Protein content of human HT-1080 fibrosarcoma cells transfected with a control pre-miR [1-356 of 3924]

HT-1080 is a human fibrosarcoma cell line widely used to study ferroptosis, an iron-dependent form of cell death driven by lipid peroxidation. Here the cells were transfected with a non-targeting negative-control microRNA precursor and lysed whole 48 hours later. This is the baseline for testing how overexpressing miR-940 alters the proteome.

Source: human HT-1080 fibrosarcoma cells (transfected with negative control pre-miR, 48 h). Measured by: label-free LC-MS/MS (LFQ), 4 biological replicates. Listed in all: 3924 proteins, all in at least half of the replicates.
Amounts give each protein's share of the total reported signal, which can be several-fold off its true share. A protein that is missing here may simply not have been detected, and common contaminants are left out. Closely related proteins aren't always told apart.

  EEF1A1/EEF1A1P5 (Elongation factor 1-alpha 1)  2.4%
  GAPDH (Glyceraldehyde-3-phosphate dehydrogenase)  1.8%
  VIM (Vimentin)  1.5%
  H4C1 (Histone H4)  1.3%
  ANXA2/ANXA2P2 (Annexin A2)  1%
  H2BC14/H2BC15/H2BC9/… (Histone H2B type 1-M)  0.88%
  PKM (Pyruvate kinase PKM)  0.84%
  ENO1 (Alpha-enolase)  0.77%
  HSPA8 (Heat shock cognate 71 kDa protein)  0.64%
  AHSA1 (Activator of 90 kDa heat shock protein ATPase homolog 1)  0.62%
  HSP90AB1 (Heat shock protein HSP 90-beta)  0.61%
  S100A6 (Protein S100-A6)  0.59%
  NPM1 (Nucleophosmin)  0.57%
  ACTG1 (Actin, cytoplasmic 2)  0.55%
  EEF2 (Elongation factor 2)  0.55%
  CFL1 (Cofilin-1)  0.52%
  TUBB (Tubulin beta chain)  0.49%
  ASNS (Asparagine synthetase [glutamine-hydrolyzing])  0.47%
  PPIA (Peptidyl-prolyl cis-trans isomerase A)  0.46%
  LDHA (L-lactate dehydrogenase A chain)  0.44%
  ANXA1 (Annexin A1)  0.44%
  TUBA1C (Tubulin alpha-1C chain)  0.44%
  HSP90AB4P (Putative heat shock protein HSP 90-beta 4)  0.43%
  HNRNPA0 (Heterogeneous nuclear ribonucleoprotein A0)  0.43%
  LDHB (L-lactate dehydrogenase B chain)  0.42%
  ALDOA (Fructose-bisphosphate aldolase A)  0.38%
  HNRNPA1/HNRNPA1L2 (Heterogeneous nuclear ribonucleoprotein A1)  0.38%
  PFN1 (Profilin-1)  0.34%
  YWHAZ (14-3-3 protein zeta/delta)  0.32%
  RPS5 (Small ribosomal subunit protein uS7)  0.32%
  RPS3A (Small ribosomal subunit protein eS1)  0.31%
  HSP90AA1 (Heat shock protein HSP 90-alpha)  0.31%
  AHNAK (Neuroblast differentiation-associated protein AHNAK)  0.3%
  RPS7 (Small ribosomal subunit protein eS7)  0.3%
  HSPD1 (60 kDa heat shock protein, mitochondrial)  0.3%
  CALR (Calreticulin)  0.3%
  PRDX1 (Peroxiredoxin-1)  0.29%
  RPS13 (Small ribosomal subunit protein uS15)  0.29%
  HNRNPA2B1 (Heterogeneous nuclear ribonucleoproteins A2/B1)  0.28%
  PGK1 (Phosphoglycerate kinase 1)  0.28%
  EEF1G (Elongation factor 1-gamma)  0.28%
  EIF5A/EIF5AL1 (Eukaryotic translation initiation factor 5A-1)  0.26%
  ANXA5 (Annexin A5)  0.26%
  RPL7 (Large ribosomal subunit protein uL30)  0.26%
  RPL14 (Large ribosomal subunit protein eL14)  0.25%
  YWHAE (14-3-3 protein epsilon)  0.25%
  RPS8 (Small ribosomal subunit protein eS8)  0.25%
  RPL3 (Large ribosomal subunit protein uL3)  0.24%
  RPL18 (Large ribosomal subunit protein eL18)  0.24%
  RAN (GTP-binding nuclear protein Ran)  0.24%
  NUDT4B/NUDT11/NUDT10/… (Diphosphoinositol polyphosphate phosphohydrolase NUDT4B)  0.24%
  RPL7A (Large ribosomal subunit protein eL8)  0.24%
  RPS10 (Small ribosomal subunit protein eS10)  0.24%
  RPS3 (Small ribosomal subunit protein uS3)  0.24%
  RPSA (Small ribosomal subunit protein uS2)  0.24%
  TKT (Transketolase)  0.24%
  YWHAQ (14-3-3 protein theta)  0.23%
  TPI1 (Triosephosphate isomerase)  0.23%
  RPL23A (Large ribosomal subunit protein uL23)  0.23%
  EIF4A1 (Eukaryotic initiation factor 4A-I)  0.23%
  MYH9 (Myosin-9)  0.23%
  RPL27A (Large ribosomal subunit protein uL15)  0.22%
  RPL12 (Large ribosomal subunit protein uL11)  0.22%
  PGAM1 (Phosphoglycerate mutase 1)  0.22%
  RPS2 (Small ribosomal subunit protein uS5)  0.22%
  SET (Protein SET)  0.22%
  TAGLN2 (Transgelin-2)  0.22%
  RPS6 (Small ribosomal subunit protein eS6)  0.22%
  RPL11 (Large ribosomal subunit protein uL5)  0.21%
  RPS25 (Small ribosomal subunit protein eS25)  0.21%
  HNRNPC (Heterogeneous nuclear ribonucleoproteins C1/C2)  0.21%
  ATP5F1B (ATP synthase F(1) complex subunit beta, mitochondrial)  0.21%
  AARS1 (Alanine--tRNA ligase, cytoplasmic)  0.21%
  ACLY (ATP-citrate synthase)  0.21%
  RPL35 (Large ribosomal subunit protein uL29)  0.21%
  RPL23 (Large ribosomal subunit protein uL14)  0.21%
  HNRNPK (Heterogeneous nuclear ribonucleoprotein K)  0.21%
  LMNA (Prelamin-A/C)  0.2%
  RPS15A (Small ribosomal subunit protein uS8)  0.2%
  RPL9 (Large ribosomal subunit protein uL6)  0.19%
  HNRNPD (Heterogeneous nuclear ribonucleoprotein D0)  0.19%
  RPL8 (Large ribosomal subunit protein uL2)  0.19%
  RPL27 (Large ribosomal subunit protein eL27)  0.19%
  RPL36 (Large ribosomal subunit protein eL36)  0.19%
  NAP1L1 (Nucleosome assembly protein 1-like 1)  0.19%
  RPL17 (Large ribosomal subunit protein uL22)  0.19%
  RPL22 (Large ribosomal subunit protein eL22)  0.19%
  TUBB4B (Tubulin beta-4B chain)  0.19%
  HSPA5 (Endoplasmic reticulum chaperone BiP)  0.19%
  RPS4X (Small ribosomal subunit protein eS4, X isoform)  0.19%
  RPS14 (Small ribosomal subunit protein uS11)  0.19%
  HSP90B1 (Endoplasmin)  0.18%
  DHRS2 (Dehydrogenase/reductase SDR family member 2, mitochondrial)  0.18%
  NME2/NME2P1 (Nucleoside diphosphate kinase B)  0.18%
  HNRNPU (Heterogeneous nuclear ribonucleoprotein U)  0.18%
  H2AZ2/H2AZ1 (Histone H2A.V)  0.18%
  RPL29 (Large ribosomal subunit protein eL29)  0.18%
  RPS19 (Small ribosomal subunit protein eS19)  0.18%
  CLIC1 (Chloride intracellular channel protein 1)  0.18%
  RACK1 (Small ribosomal subunit protein RACK1)  0.18%
  RPS18 (Small ribosomal subunit protein uS13)  0.18%
  RPL13 (Large ribosomal subunit protein eL13)  0.18%
  RPL13A/RPL13AP3 (Large ribosomal subunit protein uL13)  0.18%
  SFN (14-3-3 protein sigma)  0.17%
  RPL15 (Large ribosomal subunit protein eL15)  0.17%
  NCL (Nucleolin)  0.17%
  RPL4 (Large ribosomal subunit protein uL4)  0.17%
  RPL21 (Large ribosomal subunit protein eL21)  0.17%
  RPL31 (Large ribosomal subunit protein eL31)  0.17%
  BTF3 (Transcription factor BTF3)  0.17%
  PPIB (Peptidyl-prolyl cis-trans isomerase B)  0.17%
  RPS20 (Small ribosomal subunit protein uS10)  0.17%
  RPL6 (Large ribosomal subunit protein eL6)  0.17%
  RPL10A (Large ribosomal subunit protein uL1)  0.16%
  RPS11 (Small ribosomal subunit protein uS17)  0.16%
  RPL24 (Large ribosomal subunit protein eL24)  0.16%
  RPLP0/RPLP0P6 (Large ribosomal subunit protein uL10)  0.16%
  FAU (Ubiquitin-like FUBI-ribosomal protein eS30 fusion protein)  0.16%
  ACTN4 (Alpha-actinin-4)  0.16%
  RPL34 (Large ribosomal subunit protein eL34)  0.16%
  RPS9 (Small ribosomal subunit protein uS4)  0.16%
  MSN (Moesin)  0.16%
  FLNA (Filamin-A)  0.15%
  NUBP2 (Cytosolic Fe-S cluster assembly factor NUBP2)  0.15%
  HMGB1/HMGB1P1 (High mobility group protein B1)  0.15%
  PTMA (Prothymosin alpha)  0.15%
  RPS24 (Small ribosomal subunit protein eS24)  0.15%
  RPS27A (Ubiquitin-ribosomal protein eS31 fusion protein)  0.14%
  CCT6A (T-complex protein 1 subunit zeta)  0.14%
  SPTBN2 (Spectrin beta chain, non-erythrocytic 2)  0.14%
  RPL30 (Large ribosomal subunit protein eL30)  0.14%
  ARHGDIA (Rho GDP-dissociation inhibitor 1)  0.14%
  PDIA3 (Protein disulfide-isomerase A3)  0.14%
  RPS23 (Small ribosomal subunit protein uS12)  0.14%
  CD44 (CD44 antigen)  0.14%
  WDR1 (WD repeat-containing protein 1)  0.14%
  NACA (Nascent polypeptide-associated complex subunit alpha)  0.14%
  SERBP1 (SERPINE1 mRNA-binding protein 1)  0.14%
  MDH2 (Malate dehydrogenase, mitochondrial)  0.14%
  RPL19 (Large ribosomal subunit protein eL19)  0.13%
  P4HB (Protein disulfide-isomerase)  0.13%
  ATP5F1A (ATP synthase F(1) complex subunit alpha, mitochondrial)  0.13%
  CCT5 (T-complex protein 1 subunit epsilon)  0.13%
  TPM3 (Tropomyosin alpha-3 chain)  0.13%
  PRDX6 (Peroxiredoxin-6)  0.13%
  RPS26/RPS26P11 (Small ribosomal subunit protein eS26)  0.13%
  EEF1D (Elongation factor 1-delta)  0.13%
  CCT2 (T-complex protein 1 subunit beta)  0.13%
  MYH14 (Myosin-14)  0.13%
  SYNCRIP (Heterogeneous nuclear ribonucleoprotein Q)  0.13%
  RTN4 (Reticulon-4)  0.13%
  RPS16 (Small ribosomal subunit protein uS9)  0.13%
  SLC25A5 (ADP/ATP translocase 2)  0.13%
  PTGES3 (Prostaglandin E synthase 3)  0.13%
  CAP1 (Adenylyl cyclase-associated protein 1)  0.13%
  XRCC5 (X-ray repair cross-complementing protein 5)  0.13%
  RPL5 (Large ribosomal subunit protein uL18)  0.13%
  TGM2 (Protein-glutamine gamma-glutamyltransferase 2)  0.13%
  PCBP2 (Poly(rC)-binding protein 2)  0.12%
  RPL18A (Large ribosomal subunit protein eL20)  0.12%
  RPL35A (Large ribosomal subunit protein eL33)  0.12%
  RPLP2 (Large ribosomal subunit protein P2)  0.12%
  RPL28 (Large ribosomal subunit protein eL28)  0.12%
  H1-2 (Histone H1.2)  0.12%
  GSTP1 (Glutathione S-transferase P)  0.12%
  PCBP1 (Poly(rC)-binding protein 1)  0.12%
  CD59 (CD59 glycoprotein)  0.12%
  RPL38 (Large ribosomal subunit protein eL38)  0.12%
  HNRNPA3 (Heterogeneous nuclear ribonucleoprotein A3)  0.12%
  YBX1 (Y-box-binding protein 1)  0.12%
  RPL10 (Large ribosomal subunit protein uL16)  0.11%
  PA2G4 (Proliferation-associated protein 2G4)  0.11%
  YWHAB (14-3-3 protein beta/alpha)  0.11%
  HSPA9 (Stress-70 protein, mitochondrial)  0.11%
  EEF1B2 (Elongation factor 1-beta)  0.11%
  CANX (Calnexin)  0.11%
  PABPC1/PABPC3 (Polyadenylate-binding protein 1)  0.11%
  RPS15 (Small ribosomal subunit protein uS19)  0.11%
  FSCN1 (Fascin)  0.11%
  NME1 (Nucleoside diphosphate kinase A)  0.11%
  S100A11 (Protein S100-A11)  0.11%
  CCT7 (T-complex protein 1 subunit eta)  0.11%
  NEB (Nebulin)  0.1%
  CSRP1 (Cysteine and glycine-rich protein 1)  0.1%
  CCT8 (T-complex protein 1 subunit theta)  0.1%
  RAB7A (Ras-related protein Rab-7a)  0.1%
  KRT8 (Keratin, type II cytoskeletal 8)  0.1%
  PCNA (Proliferating cell nuclear antigen)  0.1%
  CCT4 (T-complex protein 1 subunit delta)  0.1%
  WDHD1 (WD repeat and HMG-box DNA-binding protein 1)  0.1%
  RPS17 (Small ribosomal subunit protein eS17)  0.1%
  FUS (RNA-binding protein FUS)  0.1%
  CAV1 (Caveolin-1)  0.099%
  RPL32 (Large ribosomal subunit protein eL32)  0.098%
  ACAD9 (Complex I assembly factor ACAD9, mitochondrial)  0.097%
  VDAC2 (Non-selective voltage-gated ion channel VDAC2)  0.097%
  VDAC1 (Non-selective voltage-gated ion channel VDAC1)  0.097%
  PSME2 (Proteasome activator complex subunit 2)  0.097%
  GDI2 (Rab GDP dissociation inhibitor beta)  0.097%
  PHB2 (Prohibitin-2)  0.096%
  PDIA6 (Protein disulfide-isomerase A6)  0.096%
  RPL37A (Large ribosomal subunit protein eL43)  0.096%
  RPS29 (Small ribosomal subunit protein uS14)  0.095%
  HNRNPM (Heterogeneous nuclear ribonucleoprotein M)  0.094%
  TPT1 (Translationally-controlled tumor protein)  0.094%
  SFPQ (Splicing factor, proline- and glutamine-rich)  0.094%
  XRCC6 (X-ray repair cross-complementing protein 6)  0.094%
  FASN (Fatty acid synthase)  0.093%
  SNRPD2 (Small nuclear ribonucleoprotein Sm D2)  0.093%
  KHDRBS1 (KH domain-containing, RNA-binding, signal transduction-associated protein 1)  0.09%
  CCT3 (T-complex protein 1 subunit gamma)  0.09%
  SLC25A3 (Solute carrier family 25 member 3)  0.089%
  KRT18 (Keratin, type I cytoskeletal 18)  0.089%
  SLC25A6 (ADP/ATP translocase 3)  0.089%
  VCP (Transitional endoplasmic reticulum ATPase)  0.089%
  NASP (Nuclear autoantigenic sperm protein)  0.089%
  TPM4 (Tropomyosin alpha-4 chain)  0.088%
  H3-3A (Histone H3.3)  0.086%
  ITGB1 (Integrin beta-1)  0.086%
  PLXNA1 (Plexin-A1)  0.086%
  RANBP1 (Ran-specific GTPase-activating protein)  0.085%
  TCP1 (T-complex protein 1 subunit alpha)  0.085%
  KPNB1 (Importin subunit beta-1)  0.085%
  PSMD2 (26S proteasome non-ATPase regulatory subunit 2)  0.084%
  CACYBP (Calcyclin-binding protein)  0.084%
  RPL26 (Large ribosomal subunit protein uL24)  0.084%
  LGALS1 (Galectin-1)  0.083%
  ANPEP (Aminopeptidase N)  0.083%
  HNRNPH1 (Heterogeneous nuclear ribonucleoprotein H)  0.083%
  DDX10 (Probable ATP-dependent RNA helicase DDX10)  0.081%
  PGD (6-phosphogluconate dehydrogenase, decarboxylating)  0.081%
  SNRPD3 (Small nuclear ribonucleoprotein Sm D3)  0.08%
  RUVBL1 (RuvB-like 1)  0.08%
  WTAP (Pre-mRNA-splicing regulator WTAP)  0.08%
  ITGA3 (Integrin alpha-3)  0.08%
  C1QBP (Complement component 1 Q subcomponent-binding protein, mitochondrial)  0.079%
  GLO1 (Lactoylglutathione lyase)  0.079%
  INTS7 (Integrator complex subunit 7)  0.079%
  RBM12 (RNA-binding protein 12)  0.079%
  MIF (Macrophage migration inhibitory factor)  0.079%
  PSMC1 (26S proteasome regulatory subunit 4)  0.079%
  G3BP1 (Ras GTPase-activating protein-binding protein 1)  0.078%
  SRSF3 (Serine/arginine-rich splicing factor 3)  0.078%
  TFRC (Transferrin receptor protein 1)  0.078%
  TRIM28 (Transcription intermediary factor 1-beta)  0.077%
  SNRPE (Small nuclear ribonucleoprotein E)  0.077%
  UBE2N (Ubiquitin-conjugating enzyme E2 N)  0.076%
  SNRPD1 (Small nuclear ribonucleoprotein Sm D1)  0.076%
  MAT2A (S-adenosylmethionine synthase isoform type-2)  0.076%
  EEF1A2 (Elongation factor 1-alpha 2)  0.076%
  PLEC (Plectin)  0.076%
  TUFM (Elongation factor Tu, mitochondrial)  0.075%
  HDGF (Hepatoma-derived growth factor)  0.075%
  SRSF2 (Serine/arginine-rich splicing factor 2)  0.075%
  HNRNPDL (Heterogeneous nuclear ribonucleoprotein D-like)  0.075%
  TARS1 (Threonine--tRNA ligase 1, cytoplasmic)  0.075%
  GPI (Glucose-6-phosphate isomerase)  0.075%
  HMGA1 (High mobility group protein HMG-I/HMG-Y)  0.074%
  LCP1 (Plastin-2)  0.074%
  PSMA2 (Proteasome subunit alpha type-2)  0.074%
  SUB1 (Activated RNA polymerase II transcriptional coactivator p15)  0.073%
  PAICS (Bifunctional phosphoribosylaminoimidazole carboxylase/phosphoribosylaminoimidazole succinocarboxamide synthetase)  0.073%
  DDX39B (Spliceosome RNA helicase DDX39B)  0.073%
  RPS12 (Small ribosomal subunit protein eS12)  0.073%
  AHCY (Adenosylhomocysteinase)  0.073%
  LRRC59 (Leucine-rich repeat-containing protein 59)  0.072%
  ACTN1 (Alpha-actinin-1)  0.072%
  PTBP1 (Polypyrimidine tract-binding protein 1)  0.072%
  PRKCSH (Glucosidase 2 subunit beta)  0.072%
  ARF4 (ADP-ribosylation factor 4)  0.071%
  VCL (Vinculin)  0.071%
  HMGB2 (High mobility group protein B2)  0.071%
  EZR (Ezrin)  0.07%
  DDX5 (Probable ATP-dependent RNA helicase DDX5)  0.07%
  IMPDH2 (Inosine-5'-monophosphate dehydrogenase 2)  0.07%
  MDH1 (Malate dehydrogenase, cytoplasmic)  0.07%
  PSMA7 (Proteasome subunit alpha type-7)  0.07%
  RPL39P5/RPL39 (Putative ribosomal protein eL39-like 5)  0.069%
  CAPNS1 (Calpain small subunit 1)  0.069%
  UBE2D3/UBE2D2 (Ubiquitin-conjugating enzyme E2 D3)  0.069%
  SLC2A1 (Solute carrier family 2, facilitated glucose transporter member 1)  0.069%
  PSMA5 (Proteasome subunit alpha type-5)  0.068%
  MATR3 (Matrin-3)  0.068%
  PRKDC (DNA-dependent protein kinase catalytic subunit)  0.068%
  HNRNPL (Heterogeneous nuclear ribonucleoprotein L)  0.068%
  ALYREF (THO complex subunit 4)  0.068%
  ANP32B (Acidic leucine-rich nuclear phosphoprotein 32 family member B)  0.068%
  ST13/ST13P5 (Hsc70-interacting protein)  0.067%
  RBMX/RBMXL1 (RNA-binding motif protein, X chromosome)  0.067%
  TUBB2A (Tubulin beta-2A chain)  0.067%
  IPO5 (Importin-5)  0.066%
  LMNB2 (Lamin-B2)  0.066%
  CLTC (Clathrin heavy chain 1)  0.065%
  PHB1 (Prohibitin 1)  0.065%
  HSPA4 (Heat shock 70 kDa protein 4)  0.065%
  ANP32A (Acidic leucine-rich nuclear phosphoprotein 32 family member A)  0.065%
  TUBB6 (Tubulin beta-6 chain)  0.065%
  ANXA6 (Annexin A6)  0.064%
  PRPF19 (Pre-mRNA-processing factor 19)  0.064%
  DDX21 (Nucleolar RNA helicase 2)  0.064%
  STIP1 (Stress-induced-phosphoprotein 1)  0.064%
  CAPN2 (Calpain-2 catalytic subunit)  0.063%
  NONO (Non-POU domain-containing octamer-binding protein)  0.063%
  NUDC (Nuclear migration protein nudC)  0.063%
  GSTO1 (Glutathione S-transferase omega-1)  0.063%
  DDOST (Dolichyl-diphosphooligosaccharide--protein glycosyltransferase 48 kDa subunit)  0.063%
  SHMT2 (Serine hydroxymethyltransferase, mitochondrial)  0.063%
  RRP12 (RRP12-like protein)  0.061%
  CAPZB (F-actin-capping protein subunit beta)  0.061%
  ACAT2 (Acetyl-CoA acetyltransferase, cytosolic)  0.061%
  YWHAG (14-3-3 protein gamma)  0.061%
  TXN (Thioredoxin)  0.061%
  RAC2 (Ras-related C3 botulinum toxin substrate 2)  0.061%
  MAP4 (Microtubule-associated protein 4)  0.061%
  PRDX3 (Thioredoxin-dependent peroxide reductase, mitochondrial)  0.06%
  NARS1 (Asparagine--tRNA ligase, cytoplasmic)  0.06%
  GART (Trifunctional purine biosynthetic protein adenosine-3)  0.06%
  GANAB (Neutral alpha-glucosidase AB)  0.06%
  IQGAP1 (Ras GTPase-activating-like protein IQGAP1)  0.059%
  ATP1A1 (Sodium/potassium-transporting ATPase subunit alpha-1)  0.059%
  CAPZA1 (F-actin-capping protein subunit alpha-1)  0.059%
  EIF3C/EIF3CL (Eukaryotic translation initiation factor 3 subunit C)  0.059%
  COTL1 (Coactosin-like protein)  0.058%
  RPN2 (Dolichyl-diphosphooligosaccharide--protein glycosyltransferase subunit 2)  0.058%
  DHX9 (ATP-dependent RNA helicase A)  0.058%
  PSMA6 (Proteasome subunit alpha type-6)  0.058%
  DNAJA1 (DnaJ homolog subfamily A member 1)  0.058%
  PPA1 (Inorganic pyrophosphatase)  0.058%
  TNPO1 (Transportin-1)  0.058%
  GNS (N-acetylglucosamine-6-sulfatase)  0.057%
  BSG (Basigin)  0.057%
  TUBB3 (Tubulin beta-3 chain)  0.057%
  RPN1 (Dolichyl-diphosphooligosaccharide--protein glycosyltransferase subunit 1)  0.057%
  CDC42 (Cell division control protein 42 homolog)  0.057%
  GOT2 (Aspartate aminotransferase, mitochondrial)  0.057%
  TXNRD1 (Thioredoxin reductase 1, cytoplasmic)  0.057%
  SRSF7 (Serine/arginine-rich splicing factor 7)  0.057%
  ATIC (Bifunctional purine biosynthesis protein ATIC)  0.057%
  SNRPB/SNRPN (Small nuclear ribonucleoprotein-associated proteins B and B')  0.057%
  DNM2 (Dynamin-2)  0.057%
  POLR2H (DNA-directed RNA polymerases I, II, and III subunit RPABC3)  0.057%
  EIF3B (Eukaryotic translation initiation factor 3 subunit B)  0.056%
  ILF2 (Interleukin enhancer-binding factor 2)  0.056%
  SLC25A22 (Mitochondrial glutamate carrier 1)  0.056%
  CBX3 (Chromobox protein homolog 3)  0.056%
  EIF2S3/EIF2S3B (Eukaryotic translation initiation factor 2 subunit 3)  0.056%
  PNP (Purine nucleoside phosphorylase)  0.056%
  PSMD10 (26S proteasome non-ATPase regulatory subunit 10)  0.055%
  SRSF1 (Serine/arginine-rich splicing factor 1)  0.055%
  RAB14 (Ras-related protein Rab-14)  0.055%
  EIF3M (Eukaryotic translation initiation factor 3 subunit M)  0.055%
  UBE2L3/UBE2L5 (Ubiquitin-conjugating enzyme E2 L3)  0.055%
  U2AF2 (Splicing factor U2AF 65 kDa subunit)  0.055%
  PSMD11 (26S proteasome non-ATPase regulatory subunit 11)  0.054%
  NSUN2 (RNA cytosine C(5)-methyltransferase NSUN2)  0.054%
  LASP1 (LIM and SH3 domain protein 1)  0.054%

Glycolytic enzymes (GAPDH, PKM, ENO1, LDHA, ALDOA, PGK1), translation factors, chaperones and histones dominate the most abundant proteins, as expected for a proliferating cultured cell line. Vimentin ranks near the top, in keeping with the mesenchymal origin of fibrosarcoma cells. Asparagine synthetase is also prominent.